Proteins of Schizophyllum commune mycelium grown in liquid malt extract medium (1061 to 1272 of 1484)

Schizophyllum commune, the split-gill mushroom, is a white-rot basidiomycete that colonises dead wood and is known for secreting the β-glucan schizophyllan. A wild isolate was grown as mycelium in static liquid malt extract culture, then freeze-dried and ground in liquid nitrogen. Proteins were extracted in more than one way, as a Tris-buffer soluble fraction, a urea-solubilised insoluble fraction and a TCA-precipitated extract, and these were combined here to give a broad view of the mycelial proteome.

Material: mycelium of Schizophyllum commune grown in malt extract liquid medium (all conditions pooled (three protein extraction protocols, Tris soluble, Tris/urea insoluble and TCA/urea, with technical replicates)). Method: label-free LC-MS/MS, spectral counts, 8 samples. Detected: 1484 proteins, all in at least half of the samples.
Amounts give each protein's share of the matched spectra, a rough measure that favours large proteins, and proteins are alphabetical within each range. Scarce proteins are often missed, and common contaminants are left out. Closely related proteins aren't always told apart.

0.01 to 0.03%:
Gene	Accession	Protein
LSM3	D8PRP0	U6 snRNA-associated Sm-like protein LSm3
PAC1	D8PV64	Nuclear distribution protein PAC1
PSD2	D8Q5Z4	Phosphatidylserine decarboxylase proenzyme 2
ras1	D8PN87	Ras protein
S5VRV3	S5VRV3	Superoxide dismutase
SC1	P04158	Class I hydrophobin SC1
SCHCODRAFT_104032	D8PQN9	Carbohydrate esterase family 5 protein
SCHCODRAFT_104285	D8PRY0	Carboxylic ester hydrolase
SCHCODRAFT_105301	D8PVT4	QCR10 subunit of the ubiqunol-cytochrome c oxidoreductase complex
SCHCODRAFT_105310	D8PVU3	Chord-domain-containing protein
SCHCODRAFT_108800	D8Q478	Glycoside hydrolase family 13 protein
SCHCODRAFT_110107	D8Q6B5	Defense-related protein SCP domain-containing protein
SCHCODRAFT_110456	D8Q932	Uncharacterized protein
SCHCODRAFT_110900	D8QAF6	NADP-dependent oxidoreductase domain-containing protein
SCHCODRAFT_111982	D8QDP4	GST N-terminal domain-containing protein
SCHCODRAFT_112172	D8QE83	Expressed protein
SCHCODRAFT_113652	D8QIC9	26S proteasome complex subunit SEM1
SCHCODRAFT_113767	D8QIQ1	Importin N-terminal domain-containing protein
SCHCODRAFT_114702	D8QLI2	Costars domain-containing protein
SCHCODRAFT_13862	D8PLL6	BAR-domain-containing protein
SCHCODRAFT_14082	D8PVH4	Uncharacterized protein
SCHCODRAFT_14175	D8PVZ4	NAD-dependent epimerase/dehydratase domain-containing protein
SCHCODRAFT_15383	D8Q153	PLP-dependent transferase
SCHCODRAFT_15576	D8Q287	dolichyl-diphosphooligosaccharide--protein glycotransferase
SCHCODRAFT_15795	D8Q4U2	SCP2 domain-containing protein
SCHCODRAFT_15826	D8Q528	ATP phosphoribosyltransferase
SCHCODRAFT_16104	D8Q7K4	Peptidyl-prolyl cis-trans isomerase
SCHCODRAFT_16381	D8Q8X0	NADP-dependent oxidoreductase domain-containing protein
SCHCODRAFT_17268	D8QF78	Thioredoxin-like protein
SCHCODRAFT_17297	D8QFH6	ubiquitinyl hydrolase 1
SCHCODRAFT_17772	D8QKD0	PSP1 C-terminal domain-containing protein
SCHCODRAFT_230383	D8PNG8	GRAM domain-containing protein
SCHCODRAFT_230597	D8PQH7	NADP-dependent oxidoreductase domain-containing protein
SCHCODRAFT_231333	D8PP69	DUF866-domain-containing protein
SCHCODRAFT_231408	D8PPS4	FMN hydroxy acid dehydrogenase domain-containing protein
SCHCODRAFT_231740	D8PK56	Osmotin thaumatin-like protein
SCHCODRAFT_232085	D8PUG4	Methyltransf_25 domain-containing protein
SCHCODRAFT_234086	D8Q0E8	NADH-ubiquinone oxidoreductase 21kDa subunit N-terminal domain-containing protein
SCHCODRAFT_234367	D8Q1N7	Uncharacterized protein
SCHCODRAFT_234831	D8Q4P8	Phosphoglycerate mutase-like protein
SCHCODRAFT_234899	D8Q501	Translocon Sec61/SecY plug domain-containing protein
SCHCODRAFT_235898	D8Q925	Proteasome assembly chaperone 2
SCHCODRAFT_235901	D8Q928	RZ-type domain-containing protein
SCHCODRAFT_236329	D8QAX4	SnoaL-like domain-containing protein
SCHCODRAFT_237309	D8QF59	Ketoreductase domain-containing protein
SCHCODRAFT_238587	D8QKU3	Ketosynthase family 3 (KS3) domain-containing protein
SCHCODRAFT_238770	D8QLP9	4-O-methyl-glucuronoyl methylesterase
SCHCODRAFT_254885	D8PNH7	Band 7 domain-containing protein
SCHCODRAFT_254948	D8PPG6	Aminoacyl-transfer RNA synthetases class-II family profile domain-containing protein
SCHCODRAFT_254999	D8PQ48	MoaB/Mog domain-containing protein
SCHCODRAFT_255173	D8PKB7	RRM domain-containing protein
SCHCODRAFT_255394	D8PNN3	Uncharacterized protein
SCHCODRAFT_255508	D8PQ87	Serine/threonine-protein phosphatase
SCHCODRAFT_255775	D8PLQ9	Porphobilinogen deaminase
SCHCODRAFT_255788	D8PLU8	Vacuolar protein sorting-associated protein 35
SCHCODRAFT_256240	D8PT91	AB hydrolase-1 domain-containing protein
SCHCODRAFT_256580	D8PXA7	MSP domain-containing protein
SCHCODRAFT_257055	D8Q3V5	PH domain-containing protein
SCHCODRAFT_257599	D8Q8I2	alpha-1,3-glucan synthase
SCHCODRAFT_258200	D8QDR9	ABC transporter
SCHCODRAFT_258476	D8QGN6	Multicopper oxidase
SCHCODRAFT_258688	D8QIL3	PH domain-containing protein
SCHCODRAFT_269886	D8Q7K9	Carbohydrate-binding module family 13 protein
SCHCODRAFT_27353	D8PPW4	Uncharacterized protein
SCHCODRAFT_28118	D8Q5D5	Glycoside hydrolase family 17 protein
SCHCODRAFT_32888	D8Q213	Glycoside hydrolase family 5 protein
SCHCODRAFT_33107	D8PN53	Rhodanese domain-containing protein
SCHCODRAFT_38380	D8QLW1	Glycoside hydrolase family 105 protein
SCHCODRAFT_38413	D8PVQ9	beta-N-acetylhexosaminidase
SCHCODRAFT_40905	D8Q559	Peptidase_S9 domain-containing protein
SCHCODRAFT_41417	D8PSQ7	NADP-dependent oxidoreductase domain-containing protein
SCHCODRAFT_41533	D8PMU5	Myosin motor domain-containing protein
SCHCODRAFT_43101	D8QCR5	PPM-type phosphatase domain-containing protein
SCHCODRAFT_43659	D8PP83	Mitochondrial cytochrome c oxidase subunit VIa
SCHCODRAFT_44730	D8PZ41	TIGR04076 family protein
SCHCODRAFT_45556	D8QLN2	RRM domain-containing protein
SCHCODRAFT_46431	D8PP81	2-Hacid_dh_C domain-containing protein
SCHCODRAFT_47142	D8PKJ7	Fork-head domain-containing protein
SCHCODRAFT_47392	D8PMZ5	Fibronectin type-III domain-containing protein
SCHCODRAFT_48467	D8PLG9	Isochorismatase-like domain-containing protein
SCHCODRAFT_48553	D8PRK8	Vacuolar-sorting protein SNF7
SCHCODRAFT_48568	D8PN71	Mitochondrial import inner membrane translocase subunit
SCHCODRAFT_48640	D8PNH9	NADH-ubiquinone oxidoreductase
SCHCODRAFT_49013	D8PPD1	Ornithine aminotransferase
SCHCODRAFT_49521	D8PK63	ER membrane protein complex subunit 7 beta-sandwich domain-containing protein
SCHCODRAFT_49929	D8PK38	Tubulin-specific chaperone A
SCHCODRAFT_50249	D8PVQ7	Glycoside hydrolase family 5 protein
SCHCODRAFT_51487	D8PUM0	V-type proton ATPase subunit F
SCHCODRAFT_51603	D8PV75	Trafficking protein particle complex subunit
SCHCODRAFT_52396	D8PX83	U-box domain-containing protein
SCHCODRAFT_52565	D8Q028	Endonuclease/exonuclease/phosphatase domain-containing protein
SCHCODRAFT_52720	D8Q038	UspA domain-containing protein
SCHCODRAFT_52866	D8PZE5	Late embryogenesis abundant protein LEA-2 subgroup domain-containing protein
SCHCODRAFT_52935	D8PZM5	HPt domain-containing protein
SCHCODRAFT_53560	D8PX95	NADH dehydrogenase [ubiquinone] iron-sulfur protein 4, mitochondrial
SCHCODRAFT_53670	D8Q1R7	PKS_ER domain-containing protein
SCHCODRAFT_53882	D8Q2H3	NAD-dependent epimerase/dehydratase domain-containing protein
SCHCODRAFT_53899	D8Q336	Protein-L-isoaspartate O-methyltransferase
SCHCODRAFT_54187	D8Q3L8	Gfo/Idh/MocA-like oxidoreductase N-terminal domain-containing protein
SCHCODRAFT_54292	D8Q1C0	F-box domain-containing protein
SCHCODRAFT_55034	D8Q5B7	DUF1748-domain-containing protein
SCHCODRAFT_55038	D8Q3V0	SHSP domain-containing protein
SCHCODRAFT_55212	D8Q3T5	Enoyl-CoA hydratase
SCHCODRAFT_55504	D8Q5J3	ADP-ribose 1''-phosphate phosphatase
SCHCODRAFT_55553	D8Q4I6	ZIP zinc/iron transport family
SCHCODRAFT_56057	D8Q4J8	TcA_TcB_BD domain-containing protein
SCHCODRAFT_56469	D8Q7C1	Ornithine cyclodeaminase
SCHCODRAFT_56667	D8Q864	Peptidase M20 domain-containing protein 2
SCHCODRAFT_56744	D8Q777	Cytochrome b5 heme-binding domain-containing protein
SCHCODRAFT_58531	D8QC35	allantoinase
SCHCODRAFT_58592	D8QBN6	Formamidase
SCHCODRAFT_58785	D8QBM2	Pre-mRNA-splicing factor RSE1
SCHCODRAFT_59565	D8QDT3	Glycoside hydrolase family 18 protein
SCHCODRAFT_59957	D8QD68	Peptidase M20 domain-containing protein 2
SCHCODRAFT_60037	D8QEP3	FHA domain-containing protein
SCHCODRAFT_60362	D8QGH2	Uncharacterized protein
SCHCODRAFT_60535	D8QF95	Uncharacterized protein
SCHCODRAFT_60700	D8QHK8	HMA domain-containing protein
SCHCODRAFT_61170	D8QGU2	FAD-binding PCMH-type domain-containing protein
SCHCODRAFT_61185	D8QIF6	CRAL-TRIO domain-containing protein
SCHCODRAFT_61836	D8QJZ2	2Fe-2S ferredoxin-type domain-containing protein
SCHCODRAFT_62875	D8PN01	Uncharacterized protein
SCHCODRAFT_62973	D8PNW5	Glycoside hydrolase family 3 protein
SCHCODRAFT_63173	D8PQ06	Piwi domain-containing protein
SCHCODRAFT_63336	D8PR04	Endoglucanase
SCHCODRAFT_63938	D8PM44	Histone-binding protein RBBP4 N-terminal domain-containing protein
SCHCODRAFT_64068	D8PMP1	Isocitrate lyase
SCHCODRAFT_64424	D8PPT8	Metal-dependent protein hydrolase
SCHCODRAFT_64720	D8PRF0	DRBM domain-containing protein
SCHCODRAFT_64868	D8PS96	Membrane-associated proteins in eicosanoid and glutathione metabolism
SCHCODRAFT_65201	D8PTW4	Peptidase A1 domain-containing protein
SCHCODRAFT_65255	D8PUI6	Fumarylacetoacetase-like C-terminal domain-containing protein
SCHCODRAFT_65648	D8PW32	Phosphoglucomutase
SCHCODRAFT_65859	D8PWP9	AMP-dependent synthetase/ligase domain-containing protein
SCHCODRAFT_66242	D8PTL1	Vacuolar protein sorting-associated protein 1
SCHCODRAFT_66293	D8PU36	GTPase
SCHCODRAFT_66327	D8PU63	Calcipressin
SCHCODRAFT_66727	D8Q067	Cullin family profile domain-containing protein
SCHCODRAFT_66948	D8PXS1	Non-reducing end beta-L-arabinofuranosidase-like GH127 catalytic domain-containing protein
SCHCODRAFT_66959	D8PXT3	AMP deaminase
SCHCODRAFT_66970	D8PXV5	NAD(P)H-hydrate epimerase
SCHCODRAFT_67091	D8Q2Y3	LSM domain-containing protein
SCHCODRAFT_67167	D8Q3C4	guanylate kinase
SCHCODRAFT_67573	D8Q1R5	DUF323 domain-containing protein
SCHCODRAFT_67670	D8Q281	Aminotransferase class V domain-containing protein
SCHCODRAFT_67770	D8Q3X9	Peptidyl-prolyl cis-trans isomerase
SCHCODRAFT_68620	D8Q834	Protein farnesyltransferase subunit beta
SCHCODRAFT_69292	D8QAT7	PWWP domain-containing protein
SCHCODRAFT_69442	D8QBL4	Phospholipid/glycerol acyltransferase domain-containing protein
SCHCODRAFT_69938	D8QDM0	Uncharacterized protein
SCHCODRAFT_70394	D8QG24	Endoplasmic reticulum transmembrane protein
SCHCODRAFT_70582	D8QH70	Ubiquitin-conjugating enzyme E2
SCHCODRAFT_70675	D8QHJ8	Mitogen-activated protein kinase
SCHCODRAFT_71373	D8QLS4	Synaptobrevin homolog YKT6
SCHCODRAFT_71668	D8PNW9	Expressed protein
SCHCODRAFT_72084	D8PR61	Nitronate monooxygenase domain-containing protein
SCHCODRAFT_72118	D8PRK0	RRM domain-containing protein
SCHCODRAFT_72253	D8PS77	4Fe-4S ferredoxin-type domain-containing protein
SCHCODRAFT_72704	D8PMK4	Tr-type G domain-containing protein
SCHCODRAFT_72805	D8PN30	Uncharacterized protein
SCHCODRAFT_73646	D8PK73	Gfo/Idh/MocA-like oxidoreductase N-terminal domain-containing protein
SCHCODRAFT_74280	D8PVZ2	MFS domain-containing protein
SCHCODRAFT_74336	D8PW60	Small nuclear ribonucleoprotein Sm D1
SCHCODRAFT_74687	D8PSP2	Thioredoxin domain-containing protein
SCHCODRAFT_74729	D8PSU1	Guanine nucleotide-binding protein subunit gamma
SCHCODRAFT_76427	D8Q408	Peptidase S53 domain-containing protein
SCHCODRAFT_76670	D8Q4Y6	Glycoside hydrolase family 3 protein
SCHCODRAFT_77285	D8Q877	Glycoside hydrolase family 16 protein
SCHCODRAFT_77341	D8Q6A6	PCI domain-containing protein
SCHCODRAFT_77536	D8Q8Z3	Protein kinase domain-containing protein
SCHCODRAFT_77572	D8Q938	Tubulin nucleotide-binding domain-like protein
SCHCODRAFT_77629	D8Q9F9	Glycosyl hydrolase family 63 C-terminal domain-containing protein
SCHCODRAFT_77663	D8Q9J9	Uncharacterized protein
SCHCODRAFT_77734	D8Q9U4	Carbamoyl-phosphate synthase arginine-specific large chain
SCHCODRAFT_78645	D8QDY2	Extracellular metalloproteinase
SCHCODRAFT_80014	D8QLV7	V-SNARE coiled-coil homology domain-containing protein
SCHCODRAFT_80236	D8PPH2	phenylalanine--tRNA ligase
SCHCODRAFT_80380	D8PRJ5	ubiquitinyl hydrolase 1
SCHCODRAFT_80477	D8PKF6	RRM domain-containing protein
SCHCODRAFT_80600	D8PMH4	Glycoside hydrolase family 2 protein
SCHCODRAFT_80831	D8PQD6	Lumazine-binding domain-containing protein
SCHCODRAFT_80909	D8PRQ6	COP9 signalosome complex subunit 6
SCHCODRAFT_80995	D8PKA2	cysteine--tRNA ligase
SCHCODRAFT_81569	D8PUQ3	Actin cytoskeleton-regulatory complex protein PAN1
SCHCODRAFT_81608	D8PZ51	Arf-GAP domain-containing protein
SCHCODRAFT_81742	D8Q0C0	Thioredoxin domain-containing protein
SCHCODRAFT_81917	D8Q3D5	Actin filament-coating protein tropomyosin
SCHCODRAFT_81964	D8Q0K9	Expressed protein
SCHCODRAFT_82141	D8Q2B4	Dipeptidyl aminopeptidase
SCHCODRAFT_82488	D8Q7N7	threonine synthase
SCHCODRAFT_82536	D8Q820	PLCXc domain-containing protein
SCHCODRAFT_82662	D8Q916	Serine/threonine-protein phosphatase
SCHCODRAFT_82720	D8Q9L4	Xylosidase/arabinosidase
SCHCODRAFT_82906	D8QBP6	Peptidase A1 domain-containing protein
SCHCODRAFT_83196	D8QEL8	GST N-terminal domain-containing protein
SCHCODRAFT_83475	D8QIQ4	ABC transporter domain-containing protein
SCHCODRAFT_83675	D8QLX3	INTRADIOL_DIOXYGENAS domain-containing protein
SCHCODRAFT_83918	D8PJX7	Protein kinase domain-containing protein
SCHCODRAFT_83973	D8PLG3	Expressed protein
SCHCODRAFT_84023	D8PMF6	FAD/NAD(P)-binding domain-containing protein
SCHCODRAFT_84117	D8PP66	FAS1 domain-containing protein
SCHCODRAFT_84253	D8PS88	Glycerol-3-phosphate dehydrogenase
SCHCODRAFT_84546	D8PX07	Glutamine amidotransferase type-2 domain-containing protein
SCHCODRAFT_84718	D8PZ80	Translation initiation factor IF2/IF5 domain-containing protein
SCHCODRAFT_84787	D8Q014	IncA domain-containing protein
SCHCODRAFT_85048	D8Q1L6	Enoyl reductase (ER) domain-containing protein
SCHCODRAFT_85189	D8Q4M2	DUF1479-domain-containing protein
SCHCODRAFT_85217	D8Q529	Cytochrome c oxidase subunit
SCHCODRAFT_85607	D8QA75	Legume-like lectin
SCHCODRAFT_86028	D8QGP9	Ketoreductase domain-containing protein
SCHCODRAFT_86225	D8QKM0	Expressed protein
XYNA	P35809	Endo-1,4-beta-xylanase A